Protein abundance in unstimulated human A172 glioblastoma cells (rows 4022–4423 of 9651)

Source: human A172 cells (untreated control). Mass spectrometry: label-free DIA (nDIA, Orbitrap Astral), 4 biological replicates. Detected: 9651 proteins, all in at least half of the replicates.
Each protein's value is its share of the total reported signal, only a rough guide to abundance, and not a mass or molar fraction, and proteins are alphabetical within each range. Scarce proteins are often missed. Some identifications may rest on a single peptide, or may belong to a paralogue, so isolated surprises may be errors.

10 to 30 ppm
* ABCC1 (Multidrug resistance-associated protein 1)
* ABHD16A (Phosphatidylserine lipase ABHD16A)
* ACBD7 (Acyl-CoA-binding domain-containing protein 7)
* ACSF3 (Malonate--CoA ligase ACSF3, mitochondrial)
* ACSL5 (Long-chain-fatty-acid--CoA ligase 5)
* AGPAT5 (1-acyl-sn-glycerol-3-phosphate acyltransferase epsilon)
* AKAP17A (A-kinase anchor protein 17A)
* AKAP8 (A-kinase anchor protein 8)
* ALG1 (Chitobiosyldiphosphodolichol beta-mannosyltransferase)
* AMFR (E3 ubiquitin-protein ligase AMFR)
* AMZ2 (Archaemetzincin-2)
* ANAPC1 (Anaphase-promoting complex subunit 1)
* ANAPC16 (Anaphase-promoting complex subunit 16)
* ANAPC2 (Anaphase-promoting complex subunit 2)
* APOOL (MICOS complex subunit MIC27)
* ARB2A (Cotranscriptional regulator ARB2A)
* ARFGAP3 (ADP-ribosylation factor GTPase-activating protein 3)
* ARFGEF2 (Brefeldin A-inhibited guanine nucleotide-exchange protein 2)
* ARHGAP12 (Rho GTPase-activating protein 12)
* ARHGAP35 (Rho GTPase-activating protein 35)
* ARHGEF10 (Rho guanine nucleotide exchange factor 10)
* ARHGEF11 (Rho guanine nucleotide exchange factor 11)
* ARID2 (AT-rich interactive domain-containing protein 2)
* ARL4C (ADP-ribosylation factor-like protein 4C)
* ARMCX3 (Armadillo repeat-containing X-linked protein 3)
* ATAD2 (ATPase family AAA domain-containing protein 2)
* ATAD2B (ATPase family AAA domain-containing protein 2B)
* ATF7IP (Activating transcription factor 7-interacting protein 1)
* ATG101 (Autophagy-related protein 101)
* ATG5 (Autophagy protein 5)
* ATXN2 (Ataxin-2)
* AURKC (Aurora kinase C)
* AVEN (Cell death regulator Aven)
* BABAM2 (BRISC and BRCA1-A complex member 2)
* BAZ2A (Bromodomain adjacent to zinc finger domain protein 2A)
* BCAS3 (BCAS3 microtubule associated cell migration factor)
* BCL7B (B-cell CLL/lymphoma 7 protein family member B)
* BCL7C (B-cell CLL/lymphoma 7 protein family member C)
* BOLA1 (BolA-like protein 1)
* BRD3 (Bromodomain-containing protein 3)
* BTAF1 (TATA-binding protein-associated factor 172)
* C1orf198 (Uncharacterized protein C1orf198)
* C1QTNF6 (Complement C1q tumor necrosis factor-related protein 6)
* C3orf38 (Uncharacterized protein C3orf38)
* CAB39L (Calcium-binding protein 39-like)
* CALHM5 (Calcium homeostasis modulator protein 5)
* CAMSAP1 (Calmodulin-regulated spectrin-associated protein 1)
* CAPS (Calcyphosin)
* CARD10 (Caspase recruitment domain-containing protein 10)
* CARMIL1 (F-actin-uncapping protein LRRC16A)
* CBX8 (Chromobox protein homolog 8)
* CDC26 (Anaphase-promoting complex subunit CDC26)
* CDC34 (Ubiquitin-conjugating enzyme E2 R1)
* CDKAL1 (Threonylcarbamoyladenosine tRNA methylthiotransferase)
* CDKN2C (Cyclin-dependent kinase 4 inhibitor C)
* CDYL (Chromodomain Y-like protein)
* CEMIP2 (Cell surface hyaluronidase CEMIP2)
* CENPH (Centromere protein H)
* CHAC2 (Glutathione-specific gamma-glutamylcyclotransferase 2)
* CHCHD1 (Small ribosomal subunit protein mS37)
* CHMP2A (Charged multivesicular body protein 2a)
* CHMP2B (Charged multivesicular body protein 2b)
* CHRDL2 (Chordin-like protein 2)
* CHST14 (Carbohydrate sulfotransferase 14)
* CIC (Protein capicua homolog)
* CISD1 (CDGSH iron-sulfur domain-containing protein 1)
* CLMP (CXADR-like membrane protein)
* CMTR1 (Cap-specific mRNA (nucleoside-2'-O-)-methyltransferase 1)
* CNOT6 (CCR4-NOT transcription complex subunit 6)
* CNOT7 (CCR4-NOT transcription complex subunit 7)
* CNPY3 (Protein canopy homolog 3)
* CNRIP1 (CB1 cannabinoid receptor-interacting protein 1)
* COG1 (Conserved oligomeric Golgi complex subunit 1)
* COG2 (Conserved oligomeric Golgi complex subunit 2)
* COG5 (Conserved oligomeric Golgi complex subunit 5)
* COMMD7 (COMM domain-containing protein 7)
* CORO2A (Coronin-2A)
* CPNE2 (Copine-2)
* CRABP2 (Cellular retinoic acid-binding protein 2)
* CRTC2 (CREB-regulated transcription coactivator 2)
* CUTC (Copper homeostasis protein cutC homolog)
* CYBC1 (Cytochrome b-245 chaperone 1)
* CYBRD1 (Plasma membrane ascorbate-dependent reductase CYBRD1)
* CYSTM1 (Cysteine-rich and transmembrane domain-containing protein 1)
* DAPK3 (Death-associated protein kinase 3)
* DCTN5 (Dynactin subunit 5)
* DCUN1D5 (DCN1-like protein 5)
* DDA1 (DET1- and DDB1-associated protein 1)
* DDI2 (Protein DDI1 homolog 2)
* DDX60 (Probable ATP-dependent RNA helicase DDX60)
* DHX37 (Probable ATP-dependent RNA helicase DHX37)
* DMAC2 (Distal membrane-arm assembly complex protein 2)
* DNAH5 (Dynein axonemal heavy chain 5)
* DNAJC17 (DnaJ homolog subfamily C member 17)
* DPF2 (Zinc finger protein ubi-d4)
* DSCC1 (Sister chromatid cohesion protein DCC1)
* DVL2 (Segment polarity protein dishevelled homolog DVL-2)
* ECD (Protein ecdysoneless homolog)
* ECSIT (Evolutionarily conserved signaling intermediate in Toll pathway, mitochondrial)
* EFR3A (Protein EFR3 homolog A)
* EIF1AD (Probable RNA-binding protein EIF1AD)
* ELOVL5 (Very long chain fatty acid elongase 5)
* ELP5 (Elongator complex protein 5)
* EMC4 (ER membrane protein complex subunit 4)
* EPB41L1 (Band 4.1-like protein 1)
* EPB41L3 (Band 4.1-like protein 3)
* EPM2AIP1 (EPM2A-interacting protein 1)
* EPN3 (Epsin-3)
* ERCC3 (General transcription and DNA repair factor IIH helicase/translocase subunit XPB)
* EXOC6 (Exocyst complex component 6)
* EXOSC1 (Exosome complex component CSL4)
* FADS1 (Acyl-CoA (8-3)-desaturase)
* FANCD2 (Fanconi anemia group D2 protein)
* FASTKD2 (FAST kinase domain-containing protein 2, mitochondrial)
* FBLIM1 (Filamin-binding LIM protein 1)
* FBN1 (Fibrillin-1)
* FBXO3 (F-box only protein 3)
* FBXO7 (F-box only protein 7)
* FIBP (Acidic fibroblast growth factor intracellular-binding protein)
* FKBP14 (Peptidyl-prolyl cis-trans isomerase FKBP14)
* FNBP1 (Formin-binding protein 1)
* FNDC3A (Fibronectin type-III domain-containing protein 3A)
* FOCAD (Focadhesin)
* GAK (Cyclin-G-associated kinase)
* GAS6 (Growth arrest-specific protein 6)
* GATB (Glutamyl-tRNA(Gln) amidotransferase subunit B, mitochondrial)
* GCC1 (GRIP and coiled-coil domain-containing protein 1)
* GCC2 (GRIP and coiled-coil domain-containing protein 2)
* GCLC (Glutamate--cysteine ligase catalytic subunit)
* GFM2 (Ribosome-releasing factor 2, mitochondrial)
* GGA1 (ADP-ribosylation factor-binding protein GGA1)
* GGCX (Vitamin K-dependent gamma-carboxylase)
* GK (Glycerol kinase)
* GLIPR2 (Golgi-associated plant pathogenesis-related protein 1)
* GLRX (Glutaredoxin-1)
* GLUL (Glutamine synthetase)
* GNPAT (Dihydroxyacetone phosphate acyltransferase)
* GOLGA1 (Golgin subfamily A member 1)
* GORASP1 (Golgi reassembly-stacking protein 1)
* GPATCH4 (G patch domain-containing protein 4)
* GPD1L (Glycerol-3-phosphate dehydrogenase 1-like protein)
* GPHN (Gephyrin)
* GSTM2 (Glutathione S-transferase Mu 2)
* GSTT2 (Glutathione S-transferase theta-2)
* GSTZ1 (Maleylacetoacetate isomerase)
* GTF2E2 (Transcription initiation factor IIE subunit beta)
* GTPBP10 (GTP-binding protein 10)
* H3C15 (Histone H3.2)
* HABP4 (Intracellular hyaluronan-binding protein 4)
* HAUS4 (HAUS augmin-like complex subunit 4)
* HAUS6 (HAUS augmin-like complex subunit 6)
* HDHD3 (Haloacid dehalogenase-like hydrolase domain-containing protein 3)
* HELZ2 (3'-5' exoribonuclease HELZ2)
* HEXIM1 (Protein HEXIM1)
* HMG20A (High mobility group protein 20A)
* HMGCL (Hydroxymethylglutaryl-CoA lyase, mitochondrial)
* HSD17B7 (3-keto-steroid reductase/17-beta-hydroxysteroid dehydrogenase 7)
* HSF1 (Heat shock factor protein 1)
* HTATSF1 (17S U2 SnRNP complex component HTATSF1)
* IFITM2 (Interferon-induced transmembrane protein 2)
* IGSF8 (Immunoglobulin superfamily member 8)
* IKBKB (Inhibitor of nuclear factor kappa-B kinase subunit beta)
* INPP4B (Inositol polyphosphate 4-phosphatase type II)
* INTS1 (Integrator complex subunit 1)
* IRAK4 (Interleukin-1 receptor-associated kinase 4)
* IRF2BP1 (Interferon regulatory factor 2-binding protein 1)
* IRF3 (Interferon regulatory factor 3)
* ITGA4 (Integrin alpha-4)
* ITPR2 (Inositol 1,4,5-trisphosphate-gated calcium channel ITPR2)
* ITSN2 (Intersectin-2)
* JAM3 (Junctional adhesion molecule C)
* JUND (Transcription factor JunD)
* KDSR (3-ketodihydrosphingosine reductase)
* KIAA1191 (Putative monooxygenase p33MONOX)
* KIF14 (Kinesin-like protein KIF14)
* KIF15 (Kinesin-like protein KIF15)
* KIRREL1 (Kin of IRRE-like protein 1)
* KYAT1 (Kynurenine--oxoglutarate transaminase 1)
* LAMTOR4 (Ragulator complex protein LAMTOR4)
* LIMD2 (LIM domain-containing protein 2)
* LIPA (Lysosomal acid lipase/cholesteryl ester hydrolase)
* LLGL1 (Lethal(2) giant larvae protein homolog 1)
* LMAN2L (VIP36-like protein)
* LYSMD2 (LysM and putative peptidoglycan-binding domain-containing protein 2)
* MAD1L1 (Mitotic spindle assembly checkpoint protein MAD1)
* MAP1LC3A (Microtubule-associated protein 1 light chain 3 alpha)
* MAP2K3 (Dual specificity mitogen-activated protein kinase kinase 3)
* MAPKAPK2 (MAP kinase-activated protein kinase 2)
* MAZ (Myc-associated zinc finger protein)
* MCCC1 (Methylcrotonoyl-CoA carboxylase subunit alpha, mitochondrial)
* MCM3AP (Germinal-center associated nuclear protein)
* MED10 (Mediator of RNA polymerase II transcription subunit 10)
* MED12 (Mediator of RNA polymerase II transcription subunit 12)
* MED16 (Mediator of RNA polymerase II transcription subunit 16)
* MED17 (Mediator of RNA polymerase II transcription subunit 17)
* MED20 (Mediator of RNA polymerase II transcription subunit 20)
* MELTF (Melanotransferrin)
* MFAP1 (Microfibrillar-associated protein 1)
* MIER1 (Mesoderm induction early response protein 1)
* MINK1 (Misshapen-like kinase 1)
* MMP24 (Matrix metalloproteinase-24)
* MMP24OS (Protein MMP24OS)
* MNAT1 (CDK-activating kinase assembly factor MAT1)
* MPDZ (Multiple PDZ domain protein)
* MPP1 (55 kDa erythrocyte membrane protein)
* MRC2 (C-type mannose receptor 2)
* MRFAP1 (MORF4 family-associated protein 1)
* MRGBP (MRG/MORF4L-binding protein)
* MRPS17 (Small ribosomal subunit protein uS17m)
* MRPS21 (Small ribosomal subunit protein bS21m)
* MT-ND5 (NADH-ubiquinone oxidoreductase chain 5)
* MTM1 (Myotubularin)
* MTMR1 (Phosphatidylinositol-3-phosphate phosphatase MTMR1)
* MTMR2 (Phosphatidylinositol-3,5-bisphosphate 3-phosphatase MTMR2)
* MYCBP2 (E3 ubiquitin-protein ligase MYCBP2)
* MYO1E (Unconventional myosin-Ie)
* MYO5A (Unconventional myosin-Va)
* MYO5B (Unconventional myosin-Vb)
* MYO9A (Unconventional myosin-IXa)
* MZT2B (Mitotic-spindle organizing protein 2B)
* NAA35 (N-alpha-acetyltransferase 35, NatC auxiliary subunit)
* NAA40 (N-alpha-acetyltransferase 40)
* NACAD (NAC-alpha domain-containing protein 1)
* NAGLU (Alpha-N-acetylglucosaminidase)
* NAT14 (Probable N-acetyltransferase 14)
* NAV1 (Neuron navigator 1)
* NDRG1 (Protein NDRG1)
* NDUFA3 (NADH dehydrogenase [ubiquinone] 1 alpha subcomplex subunit 3)
* NDUFA7 (NADH dehydrogenase [ubiquinone] 1 alpha subcomplex subunit 7)
* NDUFAF7 (Protein arginine methyltransferase NDUFAF7, mitochondrial)
* NEFL (Neurofilament light polypeptide)
* NFYB (Nuclear transcription factor Y subunit beta)
* NGDN (Neuroguidin)
* NKRF (NF-kappa-B-repressing factor)
* NOSTRIN (Nostrin)
* NR2C2AP (Nuclear receptor 2C2-associated protein)
* NRF1 (Nuclear respiratory factor 1)
* NSD2 (Histone-lysine N-methyltransferase NSD2)
* NSMCE1 (Non-structural maintenance of chromosomes element 1 homolog)
* NSMCE3 (Non-structural maintenance of chromosomes element 3 homolog)
* NT5C (5'(3')-deoxyribonucleotidase, cytosolic type)
* NT5C3B (7-methylguanosine phosphate-specific 5'-nucleotidase)
* NUP58 (Nucleoporin p58/p45)
* OARD1 (ADP-ribose glycohydrolase OARD1)
* OCLN (Occludin)
* OGFOD1 (Prolyl 3-hydroxylase OGFOD1)
* ORC5 (Origin recognition complex subunit 5)
* OSBPL3 (Oxysterol-binding protein-related protein 3)
* OTUD4 (OTU domain-containing protein 4)
* P3H2 (Prolyl 3-hydroxylase 2)
* PACSIN3 (Protein kinase C and casein kinase substrate in neurons protein 3)
* PANK3 (Pantothenate kinase 3)
* PARD6G (Partitioning defective 6 homolog gamma)
* PARG (Poly(ADP-ribose) glycohydrolase)
* PCF11 (Pre-mRNA cleavage complex 2 protein Pcf11)
* PDCD2L (Programmed cell death protein 2-like)
* PDP1 ([Pyruvate dehydrogenase [acetyl-transferring]]-phosphatase 1, mitochondrial)
* PDPK2P (Putative 3-phosphoinositide-dependent protein kinase 2)
* PDRG1 (p53 and DNA damage-regulated protein 1)
* PEX5 (Peroxisomal targeting signal 1 receptor)
* PFKFB2 (6-phosphofructo-2-kinase/fructose-2,6-bisphosphatase 2)
* PHC3 (Polyhomeotic-like protein 3)
* PHKG2 (Phosphorylase b kinase gamma catalytic chain, liver/testis isoform)
* PIK3R2 (Phosphatidylinositol 3-kinase regulatory subunit beta)
* PIKFYVE (1-phosphatidylinositol 3-phosphate 5-kinase)
* PITHD1 (PITH domain-containing protein 1)
* PNKP (Bifunctional polynucleotide phosphatase/kinase)
* POLA2 (DNA polymerase alpha subunit B)
* POLR1B (DNA-directed RNA polymerase I subunit RPA2)
* POLR3E (DNA-directed RNA polymerase III subunit RPC5)
* POLR3F (DNA-directed RNA polymerase III subunit RPC6)
* POLRMT (DNA-directed RNA polymerase, mitochondrial)
* POM121C (Nuclear envelope pore membrane protein POM 121C)
* POMK (Protein O-mannose kinase)
* POP5 (Ribonuclease P/MRP protein subunit POP5)
* POP7 (Ribonuclease P protein subunit p20)
* POU2F1 (POU domain, class 2, transcription factor 1)
* PPOX (Protoporphyrinogen oxidase)
* PPP1R2 (Protein phosphatase inhibitor 2)
* PPP2R1B (Serine/threonine-protein phosphatase 2A 65 kDa regulatory subunit A beta isoform)
* PRC1 (Protein regulator of cytokinesis 1)
* PRDX2 (Peroxiredoxin-2)
* PRKAB1 (5'-AMP-activated protein kinase subunit beta-1)
* PRKCB (Protein kinase C beta type)
* PRPF38A (Pre-mRNA-splicing factor 38A)
* PRR36 (Proline-rich protein 36)
* PRUNE1 (Exopolyphosphatase PRUNE1)
* PTPN2 (Tyrosine-protein phosphatase non-receptor type 2)
* PTPN9 (Tyrosine-protein phosphatase non-receptor type 9)
* PXMP2 (Peroxisomal membrane protein 2)
* PXMP4 (Peroxisomal membrane protein 4)
* QSOX1 (Sulfhydryl oxidase 1)
* RAB11FIP5 (Rab11 family-interacting protein 5)
* RAB12 (Ras-related protein Rab-12)
* RAB27B (Ras-related protein Rab-27B)
* RABEP1 (Rab GTPase-binding effector protein 1)
* RABGEF1 (Rab5 GDP/GTP exchange factor)
* RASGRF2 (Ras-specific guanine nucleotide-releasing factor 2)
* RBCK1 (RanBP-type and C3HC4-type zinc finger-containing protein 1)
* RBM19 (Probable RNA-binding protein 19)
* RBM26 (RNA-binding protein 26)
* RBM7 (RNA-binding protein 7)
* RBMS2 (RNA-binding motif, single-stranded-interacting protein 2)
* REPS1 (RalBP1-associated Eps domain-containing protein 1)
* RFLNB (Refilin-B)
* RFTN1 (Raftlin)
* RIPOR1 (Rho family-interacting cell polarization regulator 1)
* RNASET2 (Ribonuclease T2)
* RPF1 (Ribosome production factor 1)
* RPP40 (Ribonuclease P protein subunit p40)
* RUNX1 (Runt-related transcription factor 1)
* S100A2 (Protein S100-A2)
* SAMD9L (Sterile alpha motif domain-containing protein 9-like)
* SBNO1 (Protein strawberry notch homolog 1)
* SCAF11 (Protein SCAF11)
* SCARB1 (Scavenger receptor class B member 1)
* SCARF2 (Scavenger receptor class F member 2)
* SELENOF (Selenoprotein F)
* SGCD (Delta-sarcoglycan)
* SHFL (Shiftless antiviral inhibitor of ribosomal frameshifting protein)
* SLC12A2 (Solute carrier family 12 member 2)
* SLC12A4 (Solute carrier family 12 member 4)
* SLC2A14 (Solute carrier family 2, facilitated glucose transporter member 14)
* SLC30A1 (Proton-coupled zinc antiporter SLC30A1)
* SLC44A1 (Choline transporter-like protein 1)
* SLFN5 (Schlafen family member 5)
* SMAD2 (Mothers against decapentaplegic homolog 2)
* SMARCA2 (SWI/SNF-related matrix-associated actin-dependent regulator of chromatin subfamily A member 2)
* SMARCD1 (SWI/SNF-related matrix-associated actin-dependent regulator of chromatin subfamily D member 1)
* SMG1 (Serine/threonine-protein kinase SMG1)
* SMIM20 (Small integral membrane protein 20)
* SNX15 (Sorting nexin-15)
* SORT1 (Sortilin)
* SOS1 (Son of sevenless homolog 1)
* SP1 (Transcription factor Sp1)
* SPAST (Spastin)
* SRBD1 (S1 RNA-binding domain-containing protein 1)
* SRR (Serine racemase)
* SRXN1 (Sulfiredoxin-1)
* SSBP3 (Single-stranded DNA-binding protein 3)
* SSU72 (RNA polymerase II subunit A C-terminal domain phosphatase SSU72)
* STARD3NL (STARD3 N-terminal-like protein)
* STAT5A (Signal transducer and activator of transcription 5A)
* STRN4 (Striatin-4)
* SUPV3L1 (ATP-dependent RNA helicase SUPV3L1, mitochondrial)
* SUZ12 (Polycomb protein SUZ12)
* SYNJ2 (Synaptojanin-2)
* TANGO2 (Transport and Golgi organization protein 2 homolog)
* TAOK2 (Serine/threonine-protein kinase TAO2)
* TASOR (Protein TASOR)
* TCEAL4 (Transcription elongation factor A protein-like 4)
* TELO2 (Telomere length regulation protein TEL2 homolog)
* TERF2 (Telomeric repeat-binding factor 2)
* TFCP2 (Alpha-globin transcription factor CP2)
* TGS1 (Trimethylguanosine synthase)
* THBS2 (Thrombospondin-2)
* THG1L (Probable tRNA(His) guanylyltransferase)
* TMA16 (Translation machinery-associated protein 16)
* TMEM230 (Transmembrane protein 230)
* TMEM63B (Mechanosensitive cation channel TMEM63B)
* TMF1 (TATA element modulatory factor)
* TMSB15B (Thymosin beta-15B)
* TMUB2 (Transmembrane and ubiquitin-like domain-containing protein 2)
* TNFRSF10B (Tumor necrosis factor receptor superfamily member 10B)
* TNS1 (Tensin-1)
* TONSL (Tonsoku-like protein)
* TOR1A (Torsin-1A)
* TP53RK (EKC/KEOPS complex subunit TP53RK)
* TPMT (Thiopurine S-methyltransferase)
* TRAPPC12 (Trafficking protein particle complex subunit 12)
* TRIM3 (Tripartite motif-containing protein 3)
* TRIM56 (E3 ubiquitin-protein ligase TRIM56)
* TRIM65 (E3 ubiquitin-protein ligase TRIM65)
* TSC2 (Tuberin)
* TUFT1 (Tuftelin)
* UBL5 (Ubiquitin-like protein 5)
* UBR5 (E3 ubiquitin-protein ligase UBR5)
* UCKL1 (Uridine-cytidine kinase-like 1)
* UEVLD (Ubiquitin-conjugating enzyme E2 variant 3)
* UQCC5 (Ubiquinol-cytochrome c reductase complex assembly factor 5)
* URGCP (Up-regulator of cell proliferation)
* USP48 (Ubiquitin carboxyl-terminal hydrolase 48)
* UTP6 (U3 small nucleolar RNA-associated protein 6 homolog)
* VAMP5 (Vesicle-associated membrane protein 5)
* VMP1 (Vacuole membrane protein 1)
* VPS33B (Vacuolar protein sorting-associated protein 33B)
* VPS53 (Vacuolar protein sorting-associated protein 53 homolog)
* VTI1A (Vesicle transport through interaction with t-SNAREs homolog 1A)
* VWA8 (von Willebrand factor A domain-containing protein 8)
* WAPL (Wings apart-like protein homolog)
* WDR35 (WD repeat-containing protein 35)
* WDR45B (WD repeat domain phosphoinositide-interacting protein 3)
* WDR46 (WD repeat-containing protein 46)
* WDR70 (WD repeat-containing protein 70)
* WTAP (Pre-mRNA-splicing regulator WTAP)
* XRCC4 (DNA repair protein XRCC4)
* YY1 (Transcriptional repressor protein YY1)
* ZDHHC13 (Palmitoyltransferase ZDHHC13)
* ZFP91 (E3 ubiquitin-protein ligase ZFP91)
* ZFYVE1 (Zinc finger FYVE domain-containing protein 1)
* ZGPAT (Zinc finger CCCH-type with G patch domain-containing protein)
* ZNHIT2 (Zinc finger HIT domain-containing protein 2)